## Elongation factor 1-alpha (EEF1A2) in Sus scrofa

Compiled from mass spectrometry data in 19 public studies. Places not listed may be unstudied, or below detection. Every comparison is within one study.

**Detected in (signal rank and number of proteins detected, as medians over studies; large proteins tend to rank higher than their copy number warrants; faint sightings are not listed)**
longissimus dorsi muscle — #54 of 5100 (1 study)
lung — #160 of 6100 (1 study)
skeletal muscle — #94 of 1900 (2 studies, 60 to 130)
heart left ventricle — #110 of 2400 (2 studies, 83 to 130)
vocal fold — #130 of 1600 (1 study)
pituitary gland — #290 of 6400 (1 study)
small intestine submucosa — #140 of 1300 (1 study)
skeletal muscle — #120 of 780 (1 study)
cerebral cortex — #280 of 4600 (1 study)
pancreas — #400 of 6900 (1 study)
feces (microbial community with Sus scrofa domesticus) — #65 of 160 (1 study)
fermented sausage (Sus scrofa with Lactococcus lactis) — #240 of 1900 (1 study)
heart — #200 of 1400 (1 study)
pancreatic ductal organoids — #540 of 8300 (1 study)
heart — #350 of 2400 (1 study)
caudate nucleus — #510 of 5100 (1 study)
anterior pituitary cells — #1900 of 6400 (1 study)
granulosa cells — #1500 of 3100 (1 study)

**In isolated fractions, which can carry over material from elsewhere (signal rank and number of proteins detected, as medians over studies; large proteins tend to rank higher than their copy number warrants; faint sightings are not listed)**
heart, extracellular matrix — #37 of 530 (1 study)
meat exudate, peptides below 10 kDa — #26 of 99 (1 study)

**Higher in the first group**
longissimus dorsi muscle of large-body Lijiang pigs; 6 months vs 0 months old, large-body Lijiang pigs: 2.7x (n=3)
longissimus dorsi muscle of small-body Lijiang pigs; 6 months vs 0 months old, small-body Lijiang pigs: 2.8x (n=3)
exudate from pork longissimus lumborum muscle, peptides below 10 kDa; storage at 10 C for 72 hours vs fresh: 3.8x (n=3)